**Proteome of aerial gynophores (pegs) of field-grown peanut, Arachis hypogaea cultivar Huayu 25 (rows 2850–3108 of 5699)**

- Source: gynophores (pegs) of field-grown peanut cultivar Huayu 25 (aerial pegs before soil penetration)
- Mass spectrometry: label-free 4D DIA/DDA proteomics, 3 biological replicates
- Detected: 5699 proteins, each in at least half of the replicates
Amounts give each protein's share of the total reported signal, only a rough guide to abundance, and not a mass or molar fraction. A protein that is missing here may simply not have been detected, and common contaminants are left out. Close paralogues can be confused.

Ahy_A02g006731 (J domain-containing protein) [A0A445EB96]: 23 ppm; Ahy_A07g036946 (Glutathione S-transferase(predicted)) [A0A445CHF7]: 23 ppm; Ahy_A08g040502 (Cytochrome f) [A0A445C025]: 23 ppm; Ahy_B09g098486 (Nuclear transport factor 2 (NTF2) family protein(predicted)) [A0A444XRZ8]: 23 ppm; Ahy_A06g027408 (Seryl-tRNA synthetase) [A0A445CNK2]: 23 ppm; Ahy_A06g026137 (TPT domain-containing protein) [A0A445CJG4]: 23 ppm; Ahy_B07g088328 (Cysteine proteinase inhibitor) [A0A444YE63]: 22 ppm; Ahy_A01g002181 (Ribosomal_L18e/L15P domain-containing protein) [A0A445EQG0]: 22 ppm; Ahy_A09g042889 (Chaperonin CPN60-2, mitochondrial(predicted)) [A0A445BGZ8]: 22 ppm.
Ahy_A06g029910 (CTP_transf_like domain-containing protein) [A0A445CUJ8]: 22 ppm; Ahy_B03g068685 (Protein-methionine-S-oxide reductase) [A0A445AAR3]: 22 ppm; Ahy_A03g016584 (GLOBIN domain-containing protein) [A0A445E3R6]: 22 ppm; Ahy_B08g089972 (Protein unc-13-like(predicted)) [A0A444XZA6]: 22 ppm; Ahy_B03g065518 (Single-stranded DNA-binding protein, mitochondrial (Fragment)(predicted)) [A0A445A1U7]: 22 ppm; Ahy_B05g079077 (Putative transferase, mitochondrial(predicted)) [A0A444Z8X5]: 22 ppm; Ahy_B05g077659 (RING-type domain-containing protein) [A0A444Z5J7]: 22 ppm; Ahy_B03g068490 (Cytochrome B561-related(predicted)) [A0A445AA89]: 22 ppm; Ahy_A03g012677 (probable polygalacturonase(predicted)) [A0A445DU41]: 22 ppm.
Ahy_B04g068933 (Putative membrane protein isoform B(predicted)) [A0A444ZB35]: 22 ppm; Ahy_A01g001129 (Ribosomal protein S1(predicted)) [A0A445EMF5]: 22 ppm; Ahy_A03g014668 (Thioredoxin domain-containing protein) [A0A445DYG6]: 22 ppm; Ahy_Scaffold6g107914 (Alpha-glucosidase(predicted)) [A0A444WNW7]: 22 ppm; Ahy_A07g031009 (Fasciclin-like arabinogalactan protein 2-like(predicted)) [A0A445C2K0]: 22 ppm; Ahy_B06g080065 (Glutathione peroxidase) [A0A444YH15]: 22 ppm; Ahy_A07g036931 (Phosphoenolpyruvate carboxylase 2-like protein (Fragment)(predicted)) [A0A445CHD3]: 22 ppm; Ahy_A06g027540 (Hexosyltransferase) [A0A445CP06]: 22 ppm; Ahy_A10g050899 (Peptide-methionine (R)-S-oxide reductase) [A0A445BAW2]: 22 ppm.
Ahy_A01g003191 (MHD domain-containing protein) [A0A445ESM4]: 22 ppm; Ahy_B08g094148 (Protein kinase domain-containing protein) [A0A444Y7Z9]: 22 ppm; Ahy_B03g066365 (DNA-directed RNA polymerases I, II, and III subunit RPABC3(predicted)) [A0A445A3T7]: 22 ppm; Ahy_B09g094927 (VHS domain-containing protein) [A0A444XCF7]: 22 ppm; Ahy_A08g038159 (TOM1-like protein 3 isoform X1(predicted)) [A0A445BSX0]: 22 ppm; Ahy_A10g047315 (CN hydrolase domain-containing protein) [A0A445B273]: 22 ppm; Ahy_A09g046612 (Aminotran_1_2 domain-containing protein) [A0A445BQ95]: 22 ppm; Ahy_A04g017237 (Glucose-6-phosphate 1-dehydrogenase) [A0A445DAE4]: 22 ppm; Ahy_A02g005610 (PMR5N domain-containing protein) [A0A445E7D0]: 22 ppm.
Ahy_B03g067222 (BnaA06g38910D protein(predicted)) [A0A445A668]: 22 ppm; Ahy_A09g042398 (Aldo_ket_red domain-containing protein) [A0A445BFX4]: 22 ppm; Ahy_B06g080675 (CP12 domain-containing protein) [A0A444YIT7]: 22 ppm; Ahy_B06g080205 (1-acylglycerol-3-phosphate O-acyltransferase) [A0A444YHI0]: 22 ppm; Ahy_B03g068103 (RRM domain-containing protein) [A0A445A903]: 22 ppm; Ahy_A10g048291 (GTP-binding protein (P) alpha subunit, gpa1, putative(predicted)) [A0A445B4R7]: 22 ppm; Ahy_A03g013378 (RNA polymerase II transcriptional coactivator KELP (Fragment)(predicted)) [A0A445DVC6]: 22 ppm; Ahy_B08g093496 (two pore calcium channel protein 1(predicted)) [A0A444Y688]: 22 ppm; Ahy_A02g005425 (S-adenosylmethionine-dependent methyltransferase domain-containing protein(predicted)) [A0A445E6P5]: 21 ppm.
Ahy_A02g009473 (CCR4-NOT transcription complex subunit 1 isoform A(predicted)) [A0A445EHC9]: 21 ppm; Ahy_B10g106563 (Putative glutathione S-transferase(predicted)) [A0A444XBF2]: 21 ppm; Ahy_B02g058964 (Electron transporter/thiol-disulfide exchange intermediate protein) [B4UW61]: 21 ppm; Ahy_Scaffold8g108482 (Allene-oxide cyclase) [A0A444WNM3]: 21 ppm; Ahy_A06g026750 (Calcium-dependent protein kinase 8 isoform A(predicted)) [A0A445CLJ0]: 21 ppm; Ahy_B05g078666 (Oxidored_FMN domain-containing protein) [A0A444Z7P9]: 21 ppm; Ahy_B01g055939 (SAICAR synthetase) [A0A445AXP3]: 21 ppm; Ahy_A05g022492 (RNA ligase/cyclic nucleotide phosphodiesterase(predicted)) [A0A445D0P9]: 21 ppm; Ahy_A04g021220 (Calcium-dependent protein kinase 21(predicted)) [A0A445DJR0]: 21 ppm.
Ahy_B09g094745 (Plant/F18G18-200 protein(predicted)) [A0A444XCB8]: 21 ppm; Ahy_A09g046673 (Epimerase domain-containing protein) [A0A445BQG7]: 21 ppm; Ahy_A05g023876 (Phosphopyruvate hydratase) [A0A445D4P9]: 21 ppm; Ahy_B09g098649 (Bark storage protein A) [A0A444XRU2]: 21 ppm; Ahy_A05g021966 (Putative oxalyl-CoA synthetase(predicted)) [A0A445CZ64]: 21 ppm; Ahy_A04g017738 (30S ribosomal protein S17, chloroplastic) [A0A445DBY7]: 21 ppm; Ahy_B06g082356 (Phenylalanine ammonia-lyase) [A0A444YN95]: 21 ppm; Ahy_B03g061946 (Heterodimeric geranylgeranyl pyrophosphate synthase small subunit, chloroplastic (Fragment)(predicted)) [A0A444ZSI8]: 21 ppm; Ahy_A09g042600 (S-adenosyl-L-methionine-dependent methyltransferase(predicted)) [A0A445BGH0]: 21 ppm.
Ahy_A07g034176 (Rhodanese domain-containing protein) [A0A445CB69]: 21 ppm; Ahy_A07g034275 (Polyadenylate-binding protein RBP47C(predicted)) [A0A445CBN2]: 21 ppm; Ahy_A06g030778 (GH10 domain-containing protein) [A0A445CX88]: 21 ppm; Ahy_B03g062610 (single-stranded DNA-binding protein WHY1, chloroplastic(predicted)) [A0A444ZUV6]: 21 ppm; Ahy_B09g098433 (Ubiquitinyl hydrolase 1) [A0A444XR76]: 21 ppm; Ahy_A01g000555 (ABC transporter B family member 11 isoform B (Fragment)(predicted)) [A0A445EKT9]: 21 ppm; Ahy_B04g070811 (Phytanoyl-CoA dioxygenase domain protein(predicted)) [A0A444ZJ20]: 21 ppm; Ahy_A01g004878 (AB hydrolase-1 domain-containing protein) [A0A445EXG5]: 21 ppm; Ahy_A07g035347 (Methyltransferase) [A0A445CDQ9]: 21 ppm.
Ahy_A07g035371 (PsbP domain-containing protein) [A0A445CDV1]: 21 ppm; Ahy_B05g078642 (Eukaryotic translation initiation factor 3 subunit C) [A0A444Z7Q6]: 21 ppm; Ahy_B10g103877 (Ribosom_S30AE_C domain-containing protein) [A0A444X4A7]: 21 ppm; Ahy_A10g047207 (Cytochrome c domain-containing protein) [A0A445B1W5]: 21 ppm; Ahy_B06g085628 (Hydroxyproline O-arabinosyltransferase 1 (Fragment)(predicted)) [A0A444YV49]: 21 ppm; Ahy_A08g039192 (NAD(P)-bd_dom domain-containing protein) [A0A445BVJ9]: 21 ppm; Ahy_B03g061660 (Cyclic phosphodiesterase-like protein 1(predicted)) [A0A444ZRF3]: 21 ppm; Ahy_A10g046807 (Peptidylprolyl isomerase) [A0A445B0K5]: 21 ppm; Ahy_A10g051175 (Lipase_GDSL domain-containing protein(predicted)) [A0A445BBT8]: 21 ppm.
Ahy_B04g069072 (15-cis-phytoene desaturase, chloroplastic/chromoplastic) [A0A444ZBM2]: 21 ppm; Ahy_B04g073341 (SKP1-like protein) [A0A444ZQA6]: 21 ppm; Ahy_A03g011765 (Squalene monooxygenase) [A0A445DRT3]: 21 ppm; Ahy_B02g061363 (PRA1 family protein) [A0A445AKR5]: 21 ppm; Ahy_A05g022295 (Abhydrolase_2 domain-containing protein) [A0A445D0B0]: 21 ppm; Ahy_A09g043241 (Sieve element occlusion(predicted)) [A0A445BI23]: 21 ppm; Ahy_B10g105906 (Hexosyltransferase) [A0A444X948]: 21 ppm; Ahy_A06g029360 (eRF1_1 domain-containing protein) [A0A445CT80]: 21 ppm; Ahy_A01g004675 (Cell division protein FtsZ-like 1, chloroplastic(predicted)) [A0A445EWS6]: 21 ppm.
Ahy_A02g008757 (RplW (Fragment)(predicted)) [A0A445EFT7]: 21 ppm; Ahy_A09g042392 (1,2-dihydroxy-3-keto-5-methylthiopentene dioxygenase(predicted)) [A0A445BFQ9]: 21 ppm; Ahy_A04g020579 (PlsC domain-containing protein) [A0A445DI10]: 21 ppm; Ahy_A10g047303 (Endo-1,3(4)-beta-glucanase) [A0A445B277]: 21 ppm; Ahy_A08g039303 (Protein disulfide-isomerase) [A0A445BVW9]: 21 ppm; Ahy_A02g009542 (Subtilisin-like protease SBT1.5(predicted)) [A0A445EHE6]: 21 ppm; Ahy_A04g017256 (Glyco_hydro_19_cat domain-containing protein) [A0A445DAI9]: 21 ppm; Ahy_A10g048975 (GOLD domain-containing protein) [A0A445B6B1]: 21 ppm; Ahy_B04g071995 (AT-hook motif nuclear-localized protein) [A0A444ZM48]: 21 ppm.
Ahy_B10g100310 (Methyltransferase) [A0A444WW52]: 21 ppm; Ahy_A07g034915 (outer envelope pore protein 21, chloroplastic(predicted)) [A0A445CD24]: 21 ppm; Ahy_B03g062460 (Vac14_Fig4_bd domain-containing protein) [A0A444ZUB6]: 21 ppm; Ahy_B03g067536 (luc7-like protein 3(predicted)) [A0A445A7D7]: 21 ppm; Ahy_A05g024766 (Rieske domain-containing protein) [A0A445D7B7]: 21 ppm; Ahy_A09g042484 (ADF-H domain-containing protein) [A0A445BG04]: 21 ppm; Ahy_B03g062306 (Alpha-galactosidase) [A0A444ZTS3]: 21 ppm; Ahy_B01g052501 (MFS domain-containing protein) [A0A445APN6]: 21 ppm; Ahy_A09g045558 (OBG-type G domain-containing protein(predicted)) [A0A445BMP5]: 21 ppm.
Ahy_A04g021157 (Fe2OG dioxygenase domain-containing protein) [A0A445DJF5]: 20 ppm; Ahy_B10g102261 (Alpha-galactosidase) [A0A444X1J3]: 20 ppm; Ahy_B07g086172 (14_3_3 domain-containing protein) [A0A444Y993]: 20 ppm; Ahy_A08g040194 (Arf-GAP domain-containing protein) [A0A445BYF9]: 20 ppm; Ahy_A09g041410 (Exocyst complex component Sec8) [A0A445BCQ7]: 20 ppm; Ahy_B09g100004 (40S ribosomal protein S29(predicted)) [A0A444XVJ1]: 20 ppm; Ahy_A02g007269 (Tol-Pal system protein TolB(predicted)) [A0A445ECF9]: 20 ppm; Ahy_A03g011399 (Thylakoid lumenal 15 kDa protein 1, chloroplastic isoform A(predicted)) [A0A445DQL2]: 20 ppm; Ahy_A07g033648 (Aminotran_1_2 domain-containing protein) [A0A445CA44]: 20 ppm.
Ahy_A04g021313 (Guanylate kinase) [A0A445DK01]: 20 ppm; Ahy_A01g000593 (Putative ovule protein(predicted)) [A0A445EKM3]: 20 ppm; Ahy_B03g066002 (Peptidase_S26 domain-containing protein) [A0A445A2U4]: 20 ppm; Ahy_B04g069891 (Tubulin beta chain) [A0A444ZDX1]: 20 ppm; Ahy_A03g013456 (60S ribosomal protein L32-1-like(predicted)) [A0A445DVF1]: 20 ppm; Ahy_A07g031001 (N-acetyltransferase domain-containing protein) [A0A445C2I9]: 20 ppm; Ahy_A04g021194 (Endoplasmic reticulum transmembrane protein) [A0A445DJM2]: 20 ppm; Ahy_A01g000191 (Clp R domain-containing protein) [A0A445EJN5]: 20 ppm; Ahy_A03g016228 (Signal recognition particle 43 kDa protein, chloroplastic(predicted)) [A0A445E2M4]: 20 ppm.
Ahy_A09g046031 (J domain-containing protein) [A0A445BNT5]: 20 ppm; Ahy_B05g078772 (Rubredoxin-like domain-containing protein(predicted)) [A0A444Z7Y5]: 20 ppm; Ahy_B01g055084 ((DL)-glycerol-3-phosphatase 2 isoform X1(predicted)) [A0A445AV48]: 20 ppm; Ahy_B07g088914 (fimbrin-5(predicted)) [A0A444YFW6]: 20 ppm; Ahy_B01g054801 (Inositol-tetrakisphosphate 1-kinase) [A0A445AUB9]: 20 ppm; Ahy_A03g015913 (Beta-fructofuranosidase) [A0A445E1Z6]: 20 ppm; Ahy_B02g061305 (Rubisco accumulation factor 1.2, chloroplastic (Fragment)(predicted)) [A0A445AKK3]: 20 ppm; Ahy_B01g053758 (NADH dehydrogenase [ubiquinone] 1 beta subcomplex subunit 8, mitochondrial(predicted)) [A0A445ASF5]: 20 ppm; Ahy_Scaffold1g107377 (DYW_deaminase domain-containing protein) [A0A444WVK6]: 20 ppm.
Ahy_A01g000944 (CULLIN_2 domain-containing protein) [A0A445ELM9]: 20 ppm; Ahy_B06g085559 (DEAD-box ATP-dependent RNA helicase 56(predicted)) [A0A444YUY3]: 20 ppm; Ahy_A03g010247 (Pyruvate dehydrogenase E1 component subunit beta) [A0A445DLM2]: 20 ppm; Ahy_B03g068799 (UBA domain-containing protein) [A0A445AAU1]: 20 ppm; Ahy_A03g016367 (ATP synthase subunit e, mitochondrial) [A0A445E322]: 20 ppm; Ahy_B06g080759 (Short-chain dehydrogenase reductase 3b(predicted)) [A0A444YIY0]: 20 ppm; Ahy_A08g037862 (SERPIN domain-containing protein) [A0A445BS04]: 20 ppm; Ahy_A04g017530 (Carboxypeptidase) [A0A445DBB6]: 20 ppm; Ahy_A03g015966 (RNA_pol_L_2 domain-containing protein(predicted)) [A0A445E1X0]: 20 ppm.
Ahy_B10g106038 (Peptidyl serine alpha-galactosyltransferase(predicted)) [A0A444X9L6]: 20 ppm; Ahy_A04g018669 (N-acetyltransferase domain-containing protein) [A0A445DED8]: 20 ppm; Ahy_B06g083261 (Cell division protein FtsZ-like 2-1, chloroplastic (Fragment)(predicted)) [A0A444YPI8]: 20 ppm; Ahy_B03g068720 (Leucine-rich repeat-containing protein(predicted)) [A0A445AAT3]: 20 ppm; Ahy_B08g090715 (Protein kinase domain-containing protein) [A0A444Y0N0]: 20 ppm; Ahy_B03g063115 (UBP1-associated protein 2C (Fragment)(predicted)) [A0A444ZWB2]: 20 ppm; Ahy_B03g061824 (probable signal peptidase complex subunit 1(predicted)) [A0A444ZS26]: 20 ppm; Ahy_B09g099951 (Protein PTEN2A isoform A(predicted)) [A0A444XVD7]: 20 ppm; Ahy_B09g095912 (Lipoxygenase) [A0A444XH25]: 20 ppm.
Ahy_A03g013885 (vacuolar protein sorting-associated protein 2 homolog 1-like(predicted)) [A0A445DWD8]: 20 ppm; Ahy_A03g014327 (3-hydroxyisobutyryl-CoA hydrolase-like protein 3, mitochondrial isoform A(predicted)) [A0A445DXH0]: 20 ppm; Ahy_A07g035897 (Defective in cullin neddylation protein) [A0A445CER5]: 20 ppm; Ahy_A08g041235 (SNF1-related protein kinase regulatory subunit gamma-1(predicted)) [A0A445C248]: 20 ppm; Ahy_B06g080314 (WD_REPEATS_REGION domain-containing protein) [A0A444YHN8]: 19 ppm; Ahy_A07g034190 (Probable 6-phosphogluconolactonase) [A0A445CBG3]: 19 ppm; Ahy_B06g083305 (Myb_DNA-bind_3 domain-containing protein) [A0A444YPV2]: 19 ppm; Ahy_A03g013107 (Ubiquitin-like domain-containing protein) [A0A445DUP2]: 19 ppm; Ahy_B03g061813 (Polysacc_synt_4 domain-containing protein) [A0A444ZS67]: 19 ppm.
Ahy_A01g004075 (Sulfotransferase(predicted)) [A0A445EUR5]: 19 ppm; Ahy_A08g038266 (AAA domain-containing protein) [A0A445BSZ5]: 19 ppm; Ahy_A08g040722 (Nucleolysin TIAR(predicted)) [A0A445C062]: 19 ppm; Ahy_B08g093619 (Plastoquinol--plastocyanin reductase) [A0A444Y6R9]: 19 ppm; Ahy_Scaffold1g106750 (RCC1 and BTB domain-containing protein 2 isoform X1(predicted)) [A0A444WRX0]: 19 ppm; Ahy_A06g030356 (Isopentenyl-diphosphate delta-isomerase(predicted)) [A0A445CW64]: 19 ppm; Ahy_A08g039246 (PKS_ER domain-containing protein) [A0A445BVQ2]: 19 ppm; Ahy_B05g078559 (Xyloglucan endotransglucosylase/hydrolase) [A0A444Z7E8]: 19 ppm; Ahy_A09g045481 (CTP synthase) [A0A445BMD9]: 19 ppm.
Ahy_A08g039526 (mRNA-decapping enzyme-like protein (Fragment)(predicted)) [A0A445BWJ9]: 19 ppm; Ahy_B01g055160 (Carboxypeptidase) [A0A445AVB5]: 19 ppm; Ahy_A03g017045 (vesicle-associated membrane protein 714(predicted)) [A0A445E530]: 19 ppm; Ahy_A04g020623 (Putative ribosomal protein L20(predicted)) [A0A445DIB1]: 19 ppm; Ahy_A03g011316 (RRM domain-containing protein) [A0A445DQD7]: 19 ppm; Ahy_B02g059841 (Uricase) [A0A445AHC7]: 19 ppm; Ahy_B05g077981 (Glutathione S-transferase GST 5(predicted)) [A0A444Z619]: 19 ppm; Ahy_B07g087173 (U2 small nuclear ribonucleoprotein B'' isoform B(predicted)) [A0A444YBE4]: 19 ppm; Ahy_A07g031098 (Putative galactinol--sucrose galactosyltransferase 1(predicted)) [A0A445C2U6]: 19 ppm.
Ahy_A07g034626 (Putative 39S ribosomal L53, mitochondrial(predicted)) [A0A445CCC1]: 19 ppm; Ahy_B03g063380 (YTH domain-containing protein) [A0A444ZX65]: 19 ppm; Ahy_B02g057757 (Protein kinase domain-containing protein) [A0A445ACU4]: 19 ppm; Ahy_B08g091288 (Vicianin hydrolase isoform A(predicted)) [A0A444Y1W7]: 19 ppm; Ahy_A07g035517 (NmrA domain-containing protein) [A0A445CE16]: 19 ppm; ACP3-2 (Acyl carrier protein) [D8KXY3]: 19 ppm; Ahy_A03g016971 (Rieske domain-containing protein) [A0A445E4W2]: 19 ppm; Ahy_B06g081300 (Beta_elim_lyase domain-containing protein) [A0A444YKN1]: 19 ppm; Ahy_B10g106119 (AAA domain-containing protein) [A0A444X9T1]: 19 ppm.
Ahy_A04g020861 (Peroxidase) [A0A445DIQ5]: 19 ppm; Ahy_A03g015044 (Glyco_transf_20 domain-containing protein) [A0A445DZI3]: 19 ppm; Ahy_B02g061112 (Sulfoquinovosyl transferase SQD2(predicted)) [A0A445AK23]: 19 ppm; Ahy_A07g031090 (Phosphopyruvate hydratase) [A0A445C2V6]: 19 ppm; Ahy_A01g003496 (Nicotinate phosphoribosyltransferase) [A0A445ET37]: 19 ppm; Ahy_B05g079371 (Succinate dehydrogenase [ubiquinone] flavoprotein subunit, mitochondrial) [A0A444Z9R2]: 19 ppm; Ahy_A08g039278 (tetraspanin-3(predicted)) [A0A445BVT2]: 19 ppm; Ahy_A02g006687 (Aldo_ket_red domain-containing protein) [A0A445EAM9]: 19 ppm; Ahy_B05g075991 (Ferredoxin-thioredoxin reductase catalytic chain, chloroplastic) [A0A444Z2F2]: 19 ppm.
Ahy_B08g090914 (Protein kinase domain-containing protein) [A0A444Y0U7]: 19 ppm; Ahy_B10g103343 (Thioredoxin domain-containing protein) [A0A444X3Q7]: 19 ppm; Ahy_B01g051731 (E1 ubiquitin-activating enzyme) [A0A445AMM7]: 19 ppm; Ahy_B03g063018 (Glycosyltransferase) [A0A444ZW55]: 19 ppm; Ahy_B02g058662 (Methyltransferase) [A0A445AF11]: 19 ppm; Ahy_A01g000878 (Bi1-like protein(predicted)) [A0A445ELL2]: 19 ppm; Ahy_A10g046823 (9/13-hydroperoxide lyase(predicted)) [A0A445B0S3]: 19 ppm; Ahy_A10g051319 ((S)-2-hydroxy-acid oxidase) [A0A445BCE7]: 19 ppm; Ahy_A09g043347 (Peroxisomal membrane protein) [A0A445BI11]: 19 ppm.
Ahy_A10g051096 (S5 DRBM domain-containing protein) [A0A445BBL2]: 19 ppm; Ahy_B03g065517 (Peptidylprolyl isomerase) [A0A445A1Y7]: 19 ppm; Ahy_B10g101024 (Clathrin light chain(predicted)) [A0A444WYA2]: 19 ppm; Ahy_A07g036300 ((1->3)-beta-glucan endohydrolase) [A0A445CFT6]: 19 ppm; Ahy_A04g017090 (30S ribosomal protein 3, chloroplastic(predicted)) [A0A445D9Y3]: 19 ppm; Ahy_A10g049586 (Eukaryotic translation initiation factor 2A) [A0A445B7I0]: 19 ppm; Ahy_A10g047765 (Protein kinase domain-containing protein) [A0A445B3K4]: 19 ppm; Ahy_A06g029247 (DUF2470 domain-containing protein) [A0A445CSP0]: 19 ppm; Ahy_A03g014298 (aluminum-activated malate transporter 9(predicted)) [A0A445DXC5]: 19 ppm.
Ahy_B06g081145 (Thioredoxin domain-containing protein) [A0A444YKB7]: 19 ppm; Ahy_B10g105568 (GOLD domain-containing protein) [A0A444X8E7]: 19 ppm; Ahy_A07g034846 (1,4-alpha-glucan branching enzyme) [A0A445CD40]: 19 ppm; Ahy_B04g073397 (palmitoyl-protein thioesterase 1-like(predicted)) [A0A444ZQB4]: 19 ppm; Ahy_A03g014772 (Mannosyltransferase) [A0A445DYJ3]: 19 ppm; Ahy_B10g105660 (Ribosome biogenesis protein WDR12 homolog) [A0A444X8H7]: 19 ppm; Ahy_B03g065106 (Gamma-soluble NSF attachment protein(predicted)) [A0A445A0V0]: 19 ppm; Ahy_A09g041445 (Lectin_legB domain-containing protein) [A0A445BCT3]: 19 ppm; Ahy_B06g080976 (Vegetative incompatibility protein HET-E-1(predicted)) [A0A444YJL3]: 19 ppm.
Ahy_B09g094509 (Photosystem I reaction center subunit V, chloroplastic) [A0A444XBL2]: 19 ppm; Ahy_B06g080738 (Hexosyltransferase) [A0A444YJ16]: 19 ppm; Ahy_A01g001737 (Beta-ketoacyl-[acyl-carrier-protein] synthase I) [A0A445EPL9]: 19 ppm; Ahy_B07g086985 (Prolyl-tRNA synthetase) [A0A444YAZ4]: 19 ppm; Ahy_A10g050736 (CSN8_PSD8_EIF3K domain-containing protein) [A0A445BAA3]: 19 ppm; Ahy_A02g009904 (Putative sulfate-transporting ATPase(predicted)) [A0A445EIK2]: 18 ppm; Ahy_B06g081403 (GDSL esterase/lipase At4g01130 family(predicted)) [A0A444YL17]: 18 ppm; Ahy_A06g027387 (ACB domain-containing protein) [A0A445CNH9]: 18 ppm; Ahy_A08g038104 (Thioredoxin-dependent peroxiredoxin) [A0A445BSS3]: 18 ppm.
Ahy_B01g053646 (Acyl-coenzyme A oxidase) [A0A445AS59]: 18 ppm; Ahy_B07g088214 (Lipase_GDSL domain-containing protein) [A0A444YDX6]: 18 ppm; Ahy_Scaffold6g107861 (Membrane protein type I, putative(predicted)) [A0A444WNS1]: 18 ppm; Ahy_A08g040542 (hydroxyproline O-arabinosyltransferase 3(predicted)) [A0A445C049]: 18 ppm; Ahy_A08g039774 (expansin-B3(predicted)) [A0A445BXR4]: 18 ppm; Ahy_A09g046334 (M20_dimer domain-containing protein) [A0A445BPI3]: 18 ppm; Ahy_A06g028315 (EF-hand domain-containing protein(predicted)) [A0A445CQV9]: 18 ppm; Ahy_A03g015870 (ATP:AMP phosphotransferase) [A0A445E1Q1]: 18 ppm; Ahy_B06g084464 (Protein kinase domain-containing protein) [A0A444YRY9]: 18 ppm.
DGAT2a (Acyltransferase) [G3GD57]: 18 ppm; Ahy_B09g097901 (Multiple organellar RNA editing factor 2) [A0A444XQ41]: 18 ppm; Ahy_B03g064138 (Glutamine amidotransferase) [A0A444ZZ58]: 18 ppm; Ahy_B09g099809 (GDT1 family protein) [A0A444XVV6]: 18 ppm; Ahy_B03g064228 (Pyr_redox_2 domain-containing protein) [A0A444ZZ66]: 18 ppm; Ahy_A07g035083 (Aldehyde dehydrogenase) [A0A445CDC1]: 18 ppm; Ahy_A07g033263 (Malic enzyme) [A0A445C8P8]: 18 ppm; Ahy_A08g038561 (NADPH--cytochrome P450 reductase) [A0A445BTS8]: 18 ppm; Ahy_B10g106298 (Short-chain alcohol dehydrogenase/reductase(predicted)) [A0A444XAC6]: 18 ppm.
Ahy_A04g018652 (NADH dehydrogenase [ubiquinone] 1 alpha subcomplex subunit 1) [A0A444ZL36]: 18 ppm; Ahy_A06g026928 (Serine/threonine-protein phosphatase) [A0A445CM50]: 18 ppm; Ahy_A01g001245 (BED-type domain-containing protein) [A0A445EMG9]: 18 ppm; Ahy_A06g030606 (Oxidored_FMN domain-containing protein) [A0A445CWS4]: 18 ppm; Ahy_A10g050540 (NADH-ubiquinone reductase complex 1 MLRQ subunit(predicted)) [A0A445B9M1]: 18 ppm; Ahy_A09g041871 (Putative serine protease EDA2(predicted)) [A0A445BE09]: 18 ppm; Ahy_A01g003473 (subtilisin-like protease SBT1.7(predicted)) [A0A445ETA9]: 18 ppm.